# Protein transport protein Sec61 subunit gamma (Sec61g) in Mus musculus [P60060]

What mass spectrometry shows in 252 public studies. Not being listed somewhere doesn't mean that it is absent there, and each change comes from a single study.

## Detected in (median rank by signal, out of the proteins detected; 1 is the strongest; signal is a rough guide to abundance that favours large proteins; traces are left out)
  pancreas: no. 210 of 7000 (3 studies, 110 to 250)
  liver-recruited macrophages: no. 230 of 4600 (1 study)
  calvarial osteoblasts: no. 480 of 4800 (1 study)
  C2C12 cells: no. 620 of 7200 (1 study)
  peritoneal macrophages: no. 610 of 6800 (1 study)
  macrophages: no. 560 of 5500 (2 studies, 300 to 820)
  cultured microglia: no. 660 of 7000 (1 study)
  primary hepatocytes: no. 550 of 4900 (2 studies, 460 to 650)
  prostate: no. 450 of 3100 (2 studies)
  cardiac outflow tract: no. 640 of 6200 (1 study)
  hepatocytes: no. 590 of 5300 (2 studies, 440 to 750)
  astrocytes: no. 690 of 6800 (2 studies, 580 to 790)
  pancreatic cancer cells: no. 760 of 7100 (1 study)
  Hoxb8-derived macrophages: no. 670 of 5100 (2 studies, 400 to 940)
  hepatoma cells: no. 1100 of 8600 (1 study)
  microglia: no. 940 of 6300 (7 studies, 300 to 2700)
  Neuro-2a cells: no. 920 of 4700 (2 studies, 300 to 1500)
  calvaria: no. 910 of 4600 (1 study)
  GT1-7 cells: no. 900 of 4200 (1 study)
  brain endothelial cells: no. 1100 of 5500 (3 studies, 740 to 2100)
  spinal cord stem cell cultures: no. 1300 of 7700 (1 study)
  Th17 cells: no. 840 of 3100 (1 study)
  Hepa 1-6 cells: no. 1400 of 7800 (1 study)
  BV-2 cells: no. 1300 of 6000 (3 studies, 780 to 1400)
  hematopoietic progenitor cells: no. 1400 of 6600 (1 study)
  spleen: no. 1500 of 7500 (5 studies, 780 to 5000)
  natural killer cells: no. 1200 of 4600 (2 studies, 680 to 1600)
  dorsal root ganglion: no. 1600 of 8800 (2 studies, 1100 to 2200)
  embryonic fibroblasts: no. 1500 of 6800 (12 studies, middle half 860 to 2100)
  neuroblastoma tumor: no. 1700 of 8200 (2 studies, 860 to 2500)
  NCU10K cells: no. 1100 of 3600 (1 study)
  J774A.1 cells: no. 1500 of 5900 (1 study)
  pericytes: no. 1400 of 5000 (1 study)
  splenic red pulp macrophages: no. 1600 of 6400 (1 study)
  femur: no. 1600 of 6200 (1 study)
  mixed forebrain culture: no. 1200 of 3300 (1 study)
  pancreatic islets: no. 1700 of 7000 (4 studies, 280 to 4500)
  lacrimal gland: no. 770 of 1500 (1 study)
  forearm bone: no. 1600 of 6400 (1 study)
  colon: no. 1200 of 3400 (5 studies, 510 to 2300)
  bone marrow-derived dendritic cells: no. 1100 of 2600 (1 study)
  preosteoclasts: no. 1600 of 5600 (1 study)
  ovary: no. 1900 of 7900 (1 study)
  bone marrow-derived macrophages: no. 1600 of 5600 (6 studies, 320 to 3000)
  pelvis: no. 1700 of 6100 (1 study)
  ileum: no. 1700 of 6100 (1 study)
  primary neurons: no. 2100 of 9200 (1 study)
  bone marrow-derived dendritic cells (Mus musculus with Murine coronavirus): no. 1100 of 2600 (1 study)
  liver: no. 1600 of 5200 (37 studies, middle half 1000 to 2100)
  primary myoblasts: no. 1600 of 5000 (2 studies, 760 to 2400)
  Y1 cells: no. 1300 of 3400 (1 study)
  MII oocytes: no. 1400 of 3800 (2 studies, 1200 to 1600)
  fetal liver HSPCs: no. 1400 of 3300 (1 study)
  fibroblasts: no. 1700 of 4800 (1 study)
  full-grown oocytes: no. 1100 of 2200 (1 study)
  IMG microglial cells: no. 2200 of 7700 (2 studies, 1700 to 2600)
  RAW264.7 cells: no. 1800 of 5100 (4 studies, 960 to 2300)
  oocytes: no. 1700 of 4700 (2 studies, 1500 to 1900)
  cytotoxic T cells: no. 2100 of 6600 (5 studies, 1600 to 4000)
  embryo: no. 1900 of 5400 (2 studies, 1100 to 2700)
  CD8+ T cells: no. 2100 of 6800 (8 studies, middle half 1000 to 3100)
  thoracic aorta: no. 2300 of 7900 (1 study)
  activated B cells: no. 2300 of 7800 (2 studies, 1800 to 2700)
  proximal colon: no. 2000 of 5900 (1 study)
  embryonic stem cells: no. 1800 of 4700 (14 studies, middle half 1300 to 2400)
  NIH-3T3 cells: no. 1700 of 3900 (3 studies, 1300 to 2000)
  2-cell embryo: no. 1300 of 2200 (1 study)
  preCFU-E bone marrow progenitors: no. 1800 of 4400 (1 study)
  distal colon: no. 2200 of 6000 (1 study)
  4-cell embryo: no. 1300 of 2000 (1 study)
  Purkinje cells: no. 1500 of 2600 (1 study)
  T cells: no. 1900 of 4500 (2 studies, 1100 to 2800)
  1-cell embryo: no. 1400 of 2500 (1 study)
  pulmonary artery smooth muscle cells: no. 1400 of 2200 (1 study)
  sciatic nerve: no. 2400 of 6700 (2 studies, 2100 to 2600)
  preMegE bone marrow progenitors: no. 1900 of 4200 (1 study)
  intestinal organoids: no. 2100 of 5300 (2 studies, 1100 to 3200)
  spinal cord macrophages: no. 2700 of 8400 (1 study)
  olfactory bulb: no. 2100 of 5200 (2 studies, 2100 to 2200)
  immortalized macrophages: no. 1700 of 3400 (2 studies, 1200 to 2200)
  cerebellum: no. 2100 of 5000 (2 studies, 2000 to 2200)
  embryonic cerebral cortex: no. 2300 of 6200 (2 studies, 930 to 3700)
  striatum: no. 2300 of 6100 (2 studies, 1700 to 2900)
  blood progenitor cells: no. 2800 of 8300 (1 study)
  marginal zone B cells: no. 2100 of 4900 (1 study)
  splenic marginal zone B cells: no. 2200 of 4900 (1 study)
  hippocampus: no. 2400 of 6000 (8 studies, middle half 2000 to 3400)
  lung: no. 2700 of 7400 (6 studies, 280 to 4200)
  forepaw: no. 1900 of 3500 (1 study)
  head: no. 2400 of 5800 (1 study)
  late 2-cell embryo: no. 2300 of 5200 (2 studies, 1400 to 3200)
  8-cell embryo: no. 1600 of 2400 (1 study)
  colon epithelial cells: no. 2000 of 3900 (2 studies, 1500 to 2500)
  Th2 cells: no. 2800 of 7100 (1 study)
  sperm: no. 1800 of 2700 (1 study)
  subcutaneous white adipose tissue: no. 2700 of 5900 (2 studies, 2100 to 3200)
  cortical neurons: no. 2600 of 5800 (2 studies, 1600 to 3700)
  pluripotent stem cells: no. 2900 of 7000 (1 study)
  back skin: no. 2200 of 3600 (1 study)
  stomach: no. 3200 of 7700 (3 studies, 2200 to 4500)
  Pfa1 embryonic fibroblasts: no. 1900 of 2800 (1 study)
  round spermatids: no. 2900 of 6100 (2 studies, 2000 to 3800)
  bone marrow monocytes: no. 2400 of 4100 (1 study)
  retina: no. 2600 of 4800 (3 studies, 1700 to 3000)
  immortalized bone marrow-derived macrophages: no. 3000 of 6300 (1 study)
  hippocampal neurons: no. 3400 of 8000 (1 study)
  gastruloids: no. 2700 of 5000 (1 study)
  MutuDC cells: no. 3100 of 6400 (1 study)
  alveolar macrophages: no. 2400 of 4000 (1 study)
  mIMCD-3 cells: no. 2600 of 4700 (1 study)
  spermatogonia: no. 3400 of 7300 (1 study)
  cerebral cortex: no. 3300 of 6800 (2 studies, 2900 to 3700)
  mini-oocytes: no. 3100 of 6000 (1 study)
  intestine: no. 3600 of 7800 (2 studies, 3100 to 4100)
  hypothalamus: no. 3500 of 7100 (2 studies, 2800 to 4300)
  alveolar type 2 cells: no. 2500 of 3700 (1 study)
  epididymal white adipose tissue: no. 3200 of 6100 (2 studies, 2000 to 4500)
  large intestine: no. 3600 of 7300 (1 study)
  cortical cultures: no. 2700 of 4200 (1 study)
  dentate gyrus: no. 2900 of 4700 (1 study)
  circle of Willis: no. 2700 of 4000 (1 study)
  brain: no. 3300 of 5900 (8 studies, middle half 2700 to 3900)
  blastocyst: no. 3100 of 5100 (2 studies, 2200 to 4000)
  lung tumor: no. 3300 of 5500 (1 study)
  BMA3.1A7 cells: no. 3300 of 5500 (1 study)
  gonadal adipose tissue: no. 3600 of 6400 (1 study)
  intestinal epithelial cells: no. 3900 of 7300 (1 study)
  testis: no. 3900 of 7100 (2 studies, 2400 to 5400)
  spermatocytes: no. 3900 of 7000 (1 study)
  LM3 cells: no. 3800 of 5800 (1 study)
  tenocytes: no. 4100 of 6200 (1 study)
  bone marrow: no. 4700 of 7600 (2 studies, 3100 to 6300)
  B cells: no. 4200 of 6000 (1 study)
  CD4+ T cells: no. 4800 of 7100 (3 studies, 1400 to 5300)
  lung fibroblasts: no. 4900 of 7100 (1 study)

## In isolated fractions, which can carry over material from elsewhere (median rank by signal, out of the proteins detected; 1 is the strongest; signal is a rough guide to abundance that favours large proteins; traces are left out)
  bone marrow, membranes: no. 490 of 8500 (1 study)
  C2C12 cells, cytoplasm: no. 520 of 6900 (1 study)
  embryonic stem cells, nucleus: no. 590 of 6700 (1 study)
  GT1-7 cells, light organelle pellet: no. 560 of 3500 (1 study)
  inferior colliculus, synaptosome-enriched P2 fraction: no. 740 of 4700 (1 study)
  J774 macrophages, light membranes: no. 620 of 3100 (1 study)
  dental epithelium, nucleus: no. 510 of 2000 (1 study)
  GT1-7 cells, mitochondria: no. 680 of 3400 (1 study)
  bone marrow, cytoplasm: no. 1100 of 8000 (1 study)
  liver, membranes: no. 780 of 3500 (1 study)

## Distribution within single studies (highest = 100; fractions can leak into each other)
  cultured microglia 100, BV-2 cells 65, microglia 46
  spleen 100, liver 67, stomach 41, bone marrow 38, down to brain 19
  fractions of neural stem cells: nucleus 100, whole 48, cytosol 7
  fractions of 4T1 cells: 2800 g pellet 100, blebbisomes 80, motile vesicles 35, large extracellular vesicles 23, down to small extracellular vesicles 1

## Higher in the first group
  activated vs naive [primary B cells from mouse lymph nodes]: 1.7× (n=3)
  CD3/CD28 activation for 24 h vs non-stimulated, empty vector [primary CD4+ T cells from mice transduced with an empty vector]: 1.6× (n=4)
  CD3/CD28 activation for 48 h vs non-stimulated, empty vector [primary CD4+ T cells from mice transduced with an empty vector]: 2.1× (n=4)
  48 h of epiblast-like cell induction vs untreated [mouse embryonic stem cells (E14TG2a) differentiated towards epiblast-like cells]: 1.7× (n=4)
  Elp3 knockout vs control, both DMSO [mouse EPP2 pancreatic cancer cells with doxycycline-induced Cas9]: 1.6× (n=5)
  liver-specific Uox knockout vs control [kidney of mice with hepatocyte-specific Uox deletion and control mice]: 1.6× (n=6)
  HCC recurrence vs no recurrence [distant normal liver tissue of mice with hepatocellular carcinoma]: 2.2× (n=7)
  24 h activation with anti-CD3/CD28 vs resting, young mice [naive CD4+ T cells purified from spleens of mice]: 2.8× (n=3)
  24 h 2D culture of primary hepatocytes vs whole liver [primary hepatocytes isolated from liver of adult male C57BL/6NTac mice and 2D-cultured vs liver of adult male C57BL/6NTac mice]: 4.5× (n=8)
  Pkp2 conditional knockout vs control [right ventricle of mice]: 3× (n=5)
  chronic hypoxia vs standard chow diet (normoxia) [right ventricle of adult mice]: 3.5× (n=4)
  zygotene vs leptotene spermatocytes [sorted male germ cells from mouse testis]: 1.7× (n=3)

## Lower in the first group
  anti-CD40 (40 h) vs naive [B cells purified from lymph nodes of adult C57BL/6 mice]: 2.6× (n=3)
  4 weeks vs 1 week of age [brain of C57BL/6J mice]: 3× (n=9)
  FOXK1 overexpression vs empty vector, both activated with CD3/CD28 for 48 h [primary CD4+ T cells from mice transduced with a Foxk1 vector vs primary CD4+ T cells from mice transduced with an empty vector]: 2× (n=4)
  ZNG1 mutant vs wild type, both with Beng50 [cultured mouse cells with mutant ZNG1 vs cultured mouse cells with wild-type ZNG1]: quantified only in WT Beng50 (n=4)
  XO vs XX wild type [female 1.8 XX mouse embryonic stem cells]: 1.5× (n=6)
  48 h vs 0 h [mouse embryonic stem cell-derived gastruloids]: 2.2× (n=3)
  96 h vs 0 h [mouse embryonic stem cell-derived gastruloids]: 3.1× (n=3)
  120 h vs 0 h [mouse embryonic stem cell-derived gastruloids]: 2.5× (n=3)
  LPS (6 h) vs untreated [immortalized mouse macrophages (wild type)]: 1.5× (n=3)
  advanced NASH (fibrotic) vs normal [liver of mice]: 2.4× (n=8)
  Ddx41 KI/KI knock-in vs wild type [retina of mice]: 1.7× (n=3)
  early pachytene vs zygotene spermatocytes [sorted male germ cells from mouse testis]: 1.5× (n=3)

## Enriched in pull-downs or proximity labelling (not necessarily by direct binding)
  microcystin-LR beads vs empty beads, double knockout cells [microcystin-LR bead pull-downs from mouse embryonic fibroblasts]: 2.8× (n=3)

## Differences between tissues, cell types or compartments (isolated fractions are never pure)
  MoVes vs small EVs [extracellular vesicles from mouse 4T1 breast cancer cells]: 30× higher (n=3)
  brain capillary fraction vs whole brain lysate [Mus musculus]: 4.8× higher (n=4)
  isolated brain endothelial cells vs full brain tissue [Mus musculus]: 9.2× higher (n=4)
  dorsal spinal cord vs dorsal root ganglia [Mus musculus]: 7.6× lower (n=6)
  BFP-positive vs reporter-negative cells [FACS-sorted cells from mouse embryonic stem cell-derived gastruloids]: 1.5× lower (n=3)
  GFP-positive vs reporter-negative cells [FACS-sorted cells from mouse embryonic stem cell-derived gastruloids]: 1.6× lower (n=3)
  nucleus vs cytosol [mouse neural stem cells]: 10× higher (n=4)